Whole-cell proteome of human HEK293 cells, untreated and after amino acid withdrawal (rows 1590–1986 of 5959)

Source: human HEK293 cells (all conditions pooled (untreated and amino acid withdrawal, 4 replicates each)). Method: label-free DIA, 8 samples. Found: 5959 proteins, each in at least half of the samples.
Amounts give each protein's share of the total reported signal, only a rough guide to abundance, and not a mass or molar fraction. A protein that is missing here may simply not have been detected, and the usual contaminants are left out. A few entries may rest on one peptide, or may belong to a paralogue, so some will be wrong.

gene	share (ppm)
AKAP8L	91
PURA	91
COPE	91
C8orf33	91
GABPA	91
THUMPD1	91
ARL6IP4	91
IDH3A	91
CARS1	91
POLDIP3	91
AP3B1	91
TTC27	90
SAR1B	90
DIMT1	90
PNO1	90
DNAAF5	90
COA6	90
ESYT1	90
WDR70	90
CLPP	90
PAPOLA	90
RTCA	90
LARP4	90
CRTAP	90
CRK	90
ANKRD17	90
SMN1	90
SCAF4	90
EPB41L3	90
PPP6R3	90
DYNC2H1	89
EIF1AD	89
DBN1	89
TES	89
GABARAPL2	89
MRPS6	89
SRPRA	89
AAMDC	89
NUDT21	89
MAK16	89
POLR2E	89
OGA	89
FAF2	89
GSS	89
UBR5	89
POLA2	89
LRPAP1	88
YAP1	88
BMS1	88
FOXK1	88
TYMS	88
CLPB	88
CCDC43	88
RPL7L1	88
WDR3	88
DOHH	88
EXOSC2	88
CGGBP1	88
CNOT10	88
PLD3	88
SOD1	87
CHERP	87
GTF2F1	87
DDX49	87
SPART	87
KLF4	87
PACSIN2	87
MEPCE	87
SNRPB2	87
TECR	87
SMCHD1	87
NIFK	87
TIGAR	87
RRP12	87
PPME1	87
SPEN	87
KRI1	86
MANF	86
RPRD1A	86
BCL7A	86
LLPH	86
HYPK	85
NUDT11	85
OR4K3	85
CNIH4	85
COPS2	85
RBM6	85
GPX1	85
GLYR1	85
MTHFD1L	85
SLC31A1	85
RBM22	85
PHC2	85
FDFT1	85
DDT	85
DPYSL2	85
TRMT1	85
BLVRA	85
RIPK2	85
ITGB1	85
ATP5F1E/ATP5F1EP2	85
NUP85	84
THOC2	84
PSME1	84
ELP1	84
AKAP8	84
SREK1	84
GNAI3	84
EXOSC5	84
MSI2	84
UBR4	84
SSU72	84
SKIC8	84
PMPCB	84
ZCCHC8	84
PDCD11	84
EMC1	84
AKR7A2	83
FKBP5	83
ATAD1	83
CDC27	83
NUP43	83
AP2A1	83
DUS3L	83
ABI2	83
SMNDC1	83
TPM2	83
PIK3R4	83
CUL4A	82
HEBP2	82
UBQLN1	82
NUMB	82
UBXN7	82
SPAG7	82
SNX27	82
UBE2T	82
TXNDC9	82
NCLN	82
FTH1	82
SEC24B	82
AK4	82
PPWD1	82
GNAS	81
REXO4	81
LARP7	81
IPO9	81
RIF1	81
DBNL	81
LRRK1	81
UBE2A	81
TP53	81
CLSPN	81
SMAP1	81
SLC25A13	81
MRPL14	81
COPS3	81
SPCS1	81
MARK2	81
SUCLG1	81
GNPDA1	81
CHAF1B	81
ATP6V0D1	81
POLR3K	81
NELFA	80
SCAF8	80
SPAG9	80
MDN1	80
UFL1	80
STEEP1	80
HEXB	80
LAS1L	80
PAAF1	80
NUP133	80
RBM15	80
COLGALT1	80
PPP1R8	80
LIG3	80
NUP88	80
PHF3	79
BROX	79
PUM1	79
UBQLN4	79
TOMM22	79
CAST	79
CPSF2	79
IMP3	79
PLOD2	79
DCTN3	79
SEPHS1	79
SART3	79
CYRIB	79
USP15	79
DPYSL5	79
POLR1A	79
TMED9	79
MRE11	79
WDR26	79
POLR2B	79
PALS2	79
PPID	79
GGA1	78
SEC23IP	78
AP3S1	78
POLD3	78
DPP3	78
DCAF13	78
NOMO1	78
CKAP4	78
BPNT1	78
CPSF3	78
RNF126	78
SEC61B	78
NOL10	78
KDM1A	78
PPP1R12A	78
OXSR1	78
SEH1L	78
SNRNP27	78
KRR1	78
CHAF1A	78
SCRIB	78
ARF6	78
RNF2	78
PDXP	77
CUSTOS	77
GTF3C3	77
NUP188	77
LYPLA2	77
TRMT10C	77
LSG1	77
CBS	77
TRMT61A	77
CDC123	77
MRPS28	77
HECTD1	77
TUBB2A	77
POP1	77
GIPC1	77
THOC1	76
NDUFB8	76
WDR33	76
MRPL45	76
PIH1D1	76
DNM1	76
EXOSC4	76
UBE2Z	76
FAM169A	76
IK	76
POLR2F	76
SPAG5	76
MAP1S	76
NACC1	76
TIMM44	75
AGO2	75
IPO8	75
NHLRC2	75
CUL1	75
HMGA1	75
EIF2B3	75
CXADR	75
POFUT1	75
SLC4A1AP	75
CHAC2	75
RAP1GDS1	75
ERLIN2	75
CISD2	75
ACSL3	75
SDF4	75
PRKAR1A	75
FBXO22	75
RABIF	75
SULT1A3/SULT1A4	75
ZC3H4	74
STX12	74
MAP3K3	74
PLPBP	74
DAD1	74
SYNM	74
ACBD3	74
PEF1	74
MRPS26	74
TIPRL	74
CCDC71	74
IARS2	74
SNX4	74
PUM3	74
GNL2	73
H2BC20P/H2BC19P	73
PBK	73
CNOT3	73
CPD	73
NDUFS1	73
DCAF7	73
TMCO1	73
PPP1R14B	73
KNSTRN	73
DIDO1	73
TSNAX	73
XPO7	73
CMAS	72
RSRC1	72
SELENBP1	72
WBP2	72
PRIM2	72
TMED10	72
CHMP5	72
SAP30BP	72
SEPTIN8	72
COPG2	72
BTAF1	72
FRG1	72
RRP15	72
GSTM3	72
HEATR3	72
RSL24D1	72
SYMPK	72
SERPINH1	72
PWP1	72
NTPCR	72
EXOSC1	72
STAG1	72
DDAH1	72
NUCB2	71
NLE1	71
NELFE	71
FAIM	71
CHAMP1	71
PGLS	71
EXOSC7	71
ATP2B1	71
CORO7	71
AP1G1	71
SYPL1	71
ADPRS	71
CTBP2	71
CRYZ	71
CIAO1	71
MICAL3	71
WDR5	71
NCSTN	71
GMFB	71
EIF2B4	70
VMA21	70
NDUFAF2	70
MRI1	70
FANCI	70
MTA1	70
LIN28B	70
NUP160	70
MICALL1	70
BAZ1A	70
BAZ1B	70
LACTB2	70
TIA1	70
CEBPZ	70
MORF4L1	70
NUP37	70
ZNF638	70
CKAP2	69
NDUFAB1	69
CCDC154	69
TTK	69
GRHPR	69
ZMPSTE24	69
ARID1A	69
TIMM50	69
RAB21	69
RTF1	69
SART1	69
ACYP1	69
DNPEP	69
TPP1	69
XPO4	69
DYNC1LI2	69
EIF4G3	69
HMBS	69
SAMHD1	69
MOB4	68
XPNPEP1	68
ZBTB10	68
NELFCD	68
PSME2	68
EEA1	68
GLS	68
EXOSC10	68
AFDN	68
RFK	68
CAB39	68
SUGP2	68
PTPRF	68
SNX5	68
WDHD1	68
UBE2C	68
CCNB1	68
SFXN3	67
MRPS11	67
MLEC	67